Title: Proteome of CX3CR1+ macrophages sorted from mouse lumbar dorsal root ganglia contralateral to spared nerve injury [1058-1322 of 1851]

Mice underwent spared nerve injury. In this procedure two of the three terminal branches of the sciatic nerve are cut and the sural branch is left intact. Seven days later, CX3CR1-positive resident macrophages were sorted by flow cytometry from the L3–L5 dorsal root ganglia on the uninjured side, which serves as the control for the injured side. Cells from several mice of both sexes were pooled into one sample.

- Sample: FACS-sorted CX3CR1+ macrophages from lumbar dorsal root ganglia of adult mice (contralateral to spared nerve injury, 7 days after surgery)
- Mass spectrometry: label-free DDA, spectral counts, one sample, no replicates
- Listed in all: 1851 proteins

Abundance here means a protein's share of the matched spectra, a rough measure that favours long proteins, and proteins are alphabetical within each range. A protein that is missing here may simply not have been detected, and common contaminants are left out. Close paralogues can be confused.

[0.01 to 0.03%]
- ATP-binding cassette sub-family F member 1 (Abcf1)
- Acetyl-CoA acetyltransferase, cytosolic (Acat2)
- Adenosine kinase (Adk)
- Adenylate kinase 2, mitochondrial (Ak2)
- Aldehyde dehydrogenase X, mitochondrial (Aldh1b1)
- Annexin A7 (Anxa7)
- AP-2 complex subunit sigma (Ap2s1)
- DNA repair nuclease/redox regulator APEX1 (Apex1)
- Apolipoprotein A-I (Apoa1)
- Adenine phosphoribosyltransferase (Aprt)
- Arfaptin-1 (Arfip1)
- Rho GTPase-activating protein 17 (Arhgap17)
- Arylsulfatase K (Arsk)
- Argininosuccinate lyase (Asl)
- Atlastin-3 (Atl3)
- ATP synthase F(1) complex subunit delta, mitochondrial (Atp5f1d)
- ATP synthase F(0) complex subunit f, mitochondrial (Atp5mf)
- V-type proton ATPase subunit H (Atp6v1h)
- Lipid droplet-regulating VLDL assembly factor AUP1 (Aup1)
- Tyrosine-protein kinase receptor UFO (Axl)
- Barrier-to-autointegration factor (Banf1)
- Bcl-2-associated transcription factor 1 (Bclaf1)
- Myc box-dependent-interacting protein 1 (Bin1)
- BMP-2-inducible protein kinase (Bmp2k)
- Serine hydrolase BPHL (Bphl)
- 3'(2'),5'-bisphosphate nucleotidase 1 (Bpnt1)
- Bromodomain-containing protein 4 (Brd4)
- Protein BRICK1 (Brk1)
- C5a anaphylatoxin chemotactic receptor 1 (C5ar1)
- Macrophage-capping protein (Capg)
- Chromobox protein homolog 3 (Cbx3)
- Platelet glycoprotein 4 (Cd36)
- Centrosomal protein of 170 kDa (Cep170)
- C-type lectin domain family 10 member A (Clec10a)
- N-acylneuraminate cytidylyltransferase (Cmas)
- UMP-CMP kinase 2, mitochondrial (Cmpk2)
- Cap-specific mRNA (nucleoside-2'-O-)-methyltransferase 1 (Cmtr1)
- Protein canopy homolog 2 (Cnpy2)
- Collagen alpha-1(I) chain (Col1a1)
- COMM domain-containing protein 2 (Commd2)
- Catechol O-methyltransferase (Comt)
- COP9 signalosome complex subunit 2 (Cops2)
- Cytochrome c oxidase subunit 5B, mitochondrial (Cox5b)
- Copine-1 (Cpne1)
- Copine-3 (Cpne3)
- Cleavage and polyadenylation specificity factor subunit 2 (Cpsf2)
- Protein CREG1 (Creg1)
- Crk-like protein (Crkl)
- Exportin-2 (Cse1l)
- Casein kinase II subunit alpha (Csnk2a1)
- Dipeptidyl peptidase 1 (Ctsc)
- Cathepsin Z (Ctsz)
- Cytochrome P450 20A1 (Cyp20a1)
- DAZ-associated protein 1 (Dazap1)
- D-glutamate cyclase, mitochondrial (Dglucy)
- Trans-1,2-dihydrobenzene-1,2-diol dehydrogenase (Dhdh)
- DnaJ homolog subfamily B member 11 (Dnajb11)
- DnaJ homolog subfamily C member 9 (Dnajc9)
- Deoxyribonuclease-2-alpha (Dnase2)
- Dedicator of cytokinesis protein 11 (Dock11)
- Dual specificity protein phosphatase 3 (Dusp3)
- Cytoplasmic dynein 1 light intermediate chain 1 (Dync1li1)
- Endothelial differentiation-related factor 1 (Edf1)
- EH domain-binding protein 1-like protein 1 (Ehbp1l1)
- Eukaryotic translation initiation factor 1 (Eif1)
- Eukaryotic translation initiation factor 2 subunit 1 (Eif2s1)
- Eukaryotic translation initiation factor 4B (Eif4b)
- ER membrane protein complex subunit 1 (Emc1)
- Epsin-1 (Epn1)
- Endoplasmic reticulum-Golgi intermediate compartment protein 1 (Ergic1)
- Endoplasmic reticulum metallopeptidase 1 (Ermp1)
- S-formylglutathione hydrolase (Esd)
- Eukaryotic peptide chain release factor subunit 1 (Etf1)
- Exosome complex component RRP41 (Exosc4)
- Exosome complex exonuclease RRP42 (Exosc7)
- Fatty acid-binding protein, brain (Fabp7)
- Flap endonuclease 1 (Fen1)
- Peptidyl-prolyl cis-trans isomerase FKBP5 (Fkbp5)
- Filamin-B (Flnb)
- Tissue alpha-L-fucosidase (Fuca1)
- RNA-binding protein FXR1 (Fxr1)
- Guanylate-binding protein 2 (Gbp2)
- Rab GDP dissociation inhibitor alpha (Gdi1)
- Gamma-glutamyl hydrolase (Ggh)
- Alpha-galactosidase A (Gla)
- Glutaredoxin-3 (Glrx3)
- Cytokine-like nuclear factor N-PAC (Glyr1)
- Guanine nucleotide-binding protein G(s) subunit alpha isoforms XLas (Gnas)
- Phosphatidylinositol-glycan-specific phospholipase D (Gpld1)
- Beta-adrenergic receptor kinase 1 (Grk2)
- 3-hydroxyisobutyrate dehydrogenase, mitochondrial (Hibadh)
- 15-hydroxyprostaglandin dehydrogenase [NAD(+)] (Hpgd)
- GTPase HRas (Hras)
- HCLS1-binding protein 3 (Hs1bp3)
- Heat shock protein 105 kDa (Hsph1)
- Isoleucine--tRNA ligase, mitochondrial (Iars2)
- Interferon-induced transmembrane protein 3 (Ifitm3)
- Protein Red (Ik)
- Inhibitor of nuclear factor kappa-B kinase subunit beta (Ikbkb)
- Pre-mRNA-splicing factor ISY1 homolog (Isy1)
- Integrin beta-1 (Itgb1)
- Lysine-specific histone demethylase 1A (Kdm1a)
- Lysosome-associated membrane glycoprotein 2 (Lamp2)
- Ragulator complex protein LAMTOR5 (Lamtor5)
- L-lactate dehydrogenase B chain (Ldhb)
- Galectin-3-binding protein (Lgals3bp)
- Lysosomal acid lipase/cholesteryl ester hydrolase (Lipa)
- Protein ERGIC-53 (Lman1)
- Leupaxin (Lpxn)
- Leucine-rich PPR motif-containing protein, mitochondrial (Lrpprc)
- Leucine-rich repeat-containing protein 59 (Lrrc59)
- U6 snRNA-associated Sm-like protein LSm2 (Lsm2)
- Putative RNA-binding protein Luc7-like 2 (Luc7l2)
- Cation-dependent mannose-6-phosphate receptor (M6pr)
- Beta-mannosidase (Manba)
- Dual specificity mitogen-activated protein kinase kinase 1 (Map2k1)
- DNA replication licensing factor MCM2 (Mcm2)
- DNA replication licensing factor MCM5 (Mcm5)
- DNA replication licensing factor MCM6 (Mcm6)
- NAD-dependent malic enzyme, mitochondrial (Me2)
- MKIAA1256 protein (mKIAA1256)
- MOB kinase activator 1A (Mob1a)
- Mitochondrial peptide methionine sulfoxide reductase (Msra)
- S-methyl-5'-thioadenosine phosphorylase (Mtap)
- Mitochondrial amidoxime reducing component 2 (Mtarc2)
- Mitochondrial carrier homolog 2 (Mtch2)
- Myotrophin (Mtpn)
- Myb-binding protein 1A (Mybbp1a)
- Myelin expression factor 2 (Myef2)
- MYG1 exonuclease (Myg1)
- Myosin-10 (Myh10)
- Asparagine--tRNA ligase, cytoplasmic (Nars1)
- Nck-associated protein 1-like (Nckap1l)
- Nicastrin (Ncstn)
- NADH dehydrogenase [ubiquinone] 1 alpha subcomplex subunit 8 (Ndufa8)
- NADH dehydrogenase [ubiquinone] 1 beta subcomplex subunit 4 (Ndufb4)
- Nidogen-1 (Nid1)
- Protein NipSnap homolog 3B (Nipsnap3b)
- Nucleoside diphosphate kinase 3 (Nme3)
- N-myc-interactor (Nmi)
- Glycylpeptide N-tetradecanoyltransferase 1 (Nmt1)
- Nucleolar protein 58 (Nop58)
- Neuroplastin (Nptn)
- Glucocorticoid receptor (Nr3c1)
- RNA cytosine C(5)-methyltransferase NSUN2 (Nsun2)
- ADP-sugar pyrophosphatase (Nudt5)
- Nucleoporin NUP35 (Nup35)
- OCIA domain-containing protein 1 (Ociad1)
- UDP-N-acetylglucosamine--peptide N-acetylglucosaminyltransferase 110 kDa subunit (Ogt)
- Oxysterol-binding protein-related protein 8 (Osbpl8)
- Protein kinase C and casein kinase substrate in neurons protein 2 (Pacsin2)
- Bifunctional 3'-phosphoadenosine 5'-phosphosulfate synthase 1 (Papss1)
- Pyruvate carboxylase, mitochondrial (Pc)
- Propionyl-CoA carboxylase beta chain, mitochondrial (Pccb)
- PEST proteolytic signal-containing nuclear protein (Pcnp)
- 28 kDa heat- and acid-stable phosphoprotein (Pdap1)
- Sister chromatid cohesion protein PDS5 homolog A (Pds5a)
- ATP-dependent 6-phosphofructokinase, platelet type (Pfkp)
- Serine/threonine-protein kinase N1 (Pkn1)
- Pinin (Pnn)
- DNA-directed RNA polymerase II subunit RPB3 (Polr2c)
- Peptidyl-prolyl cis-trans isomerase D (Ppid)
- Protein phosphatase 1 regulatory subunit 12A (Ppp1r12a)
- Guanine nucleotide-exchange factor SEC12 (Preb)
- cAMP-dependent protein kinase type II-alpha regulatory subunit (Prkar2a)
- Protein kinase C beta type (Prkcb)
- Protein arginine N-methyltransferase 1 (Prmt1)
- U4/U6 small nuclear ribonucleoprotein Prp31 (Prpf31)
- U4/U6 small nuclear ribonucleoprotein Prp4 (Prpf4)
- Pre-mRNA-processing factor 6 (Prpf6)
- Ribose-phosphate pyrophosphokinase 1 (Prps1)
- Phosphoribosyl pyrophosphate synthase-associated protein 1 (Prpsap1)
- Protein PRRC2C (Prrc2c)
- Prostamide/prostaglandin F synthase (Prxl2b)
- Proteasome subunit alpha type-5 (Psma5)
- Proteasome subunit beta type-10 (Psmb10)
- Proteasome subunit beta type-2 (Psmb2)
- Proteasome subunit beta type-4 (Psmb4)
- 26S proteasome non-ATPase regulatory subunit 12 (Psmd12)
- 26S proteasome non-ATPase regulatory subunit 14 (Psmd14)
- 26S proteasome non-ATPase regulatory subunit 8 (Psmd8)
- Paraspeckle component 1 (Pspc1)
- Prostaglandin G/H synthase 1 (Ptgs1)
- Serine/threonine-protein phosphatase 2A activator (Ptpa)
- Tyrosine-protein phosphatase non-receptor type 23 (Ptpn23)
- Peptidyl-tRNA hydrolase 2, mitochondrial (Ptrh2)
- Apoptosis-associated speck-like protein containing a CARD (Pycard)
- Ras-related protein Rab-1B (Rab1b)
- Ras-related protein Rab-21 (Rab21)
- Ras-related protein Rab-32 (Rab32)
- Ras-related protein Rab-43 (Rab43)
- Ras-related protein Rab-6A (Rab6a)
- Ras-related protein Rab-9A (Rab9a)
- Ran-binding protein 3 (Ranbp3)
- RNA-binding protein 26 (Rbm26)
- Reticulocalbin-2 (Rcn2)
- RNA-binding protein with serine-rich domain 1 (Rnps1)
- Replication protein A 70 kDa DNA-binding subunit (Rpa1)
- Large ribosomal subunit protein uL16 (Rpl10)
- Large ribosomal subunit protein uL13 (Rpl13a)
- Large ribosomal subunit protein eL18 (Rpl18)
- Large ribosomal subunit protein uL15 (Rpl27a)
- Large ribosomal subunit protein eL38 (Rpl38)
- Small ribosomal subunit protein uS17 (Rps11)
- Small ribosomal subunit protein eS17 (Rps17)
- Small ribosomal subunit protein uS5 (Rps2)
- Small ribosomal subunit protein uS12 (Rps23)
- Small ribosomal subunit protein eS24 (Rps24)
- Small ribosomal subunit protein eS28 (Rps28)
- Small ribosomal subunit protein uS4 (Rps9)
- RNA transcription, translation and transport factor protein (RTRAF)
- RUN and FYVE domain-containing protein 1 (Rufy1)
- Runt-related transcription factor 1 (Runx1)
- Protein S100-A11 (S100a11)
- Protein S100-A6 (S100a6)
- SAM and SH3 domain-containing protein 3 (Sash3)
- Stromal cell-derived factor 2-like protein 1 (Sdf2l1)
- Signal peptidase complex catalytic subunit SEC11A (Sec11a)
- Septin-8 (Septin8)
- Leukocyte elastase inhibitor A (Serpinb1a)
- Serpin B6 (Serpinb6)
- Glia-derived nexin (Serpine2)
- Small glutamine-rich tetratricopeptide repeat-containing protein alpha (Sgta)
- Mitochondrial dicarboxylate carrier (Slc25a10)
- Schlafen family member 5 (Slfn5)
- WD40 repeat-containing protein SMU1 (Smu1)
- Small nuclear ribonucleoprotein-associated protein B (Snrpb)
- Small nuclear ribonucleoprotein E (Snrpe)
- Sorting nexin-17 (Snx17)
- Sorting nexin-18 (Snx18)
- C-Jun-amino-terminal kinase-interacting protein 4 (Spag9)
- Sorcin (Sri)
- Signal recognition particle subunit SRP54 (Srp54)
- Serine and arginine-rich splicing factor 11 (Srsf11)
- Signal transducer and activator of transcription 5B (Stat5b)
- Serine/threonine-protein kinase 4 (Stk4)
- Stomatin-like protein 2, mitochondrial (Stoml2)
- Succinate--CoA ligase [ADP-forming] subunit beta, mitochondrial (Sucla2)
- Succinate--CoA ligase [ADP/GDP-forming] subunit alpha, mitochondrial (Suclg1)
- Tapasin (Tapbp)
- TBC1 domain family member 17 (Tbc1d17)
- V-type proton ATPase subunit a (Tcirg1)
- Thimet oligopeptidase (Thop1)
- Transmembrane emp24 domain-containing protein 7 (Tmed7)
- Tropomodulin-1 (Tmod1)
- Tropomodulin-3 (Tmod3)
- Thymosin beta-4 (Tmsb4x)
- Mitochondrial import receptor subunit TOM34 (Tomm34)
- Tryptase beta-2 (Tpsb2)
- Trafficking protein particle complex subunit 4 (Trappc4)
- Trafficking protein particle complex 8 (Trappc8)
- Tubulin--tyrosine ligase-like protein 12 (Ttll12)
- Tubulin beta-4B chain (Tubb4b)
- Ubiquitin-conjugating enzyme E2 K (Ube2k)
- Ubiquitin carboxyl-terminal hydrolase isozyme L1 (Uchl1)
- Uridine 5'-monophosphate synthase (Umps)
- Vesicle-associated membrane protein-associated protein A (Vapa)
- Deubiquitinating protein VCPIP1 (Vcpip1)
- Vacuolar protein sorting-associated protein 16 homolog (Vps16)
- VPS35 endosomal protein-sorting factor-like (Vps35l)
- Vacuolar protein-sorting-associated protein 36 (Vps36)
- Actin-binding protein WASF2 (Wasf2)
- WD repeat-containing protein 5 (Wdr5)
- 5'-3' exoribonuclease 2 (Xrn2)
- 14-3-3 protein theta (Ywhaq)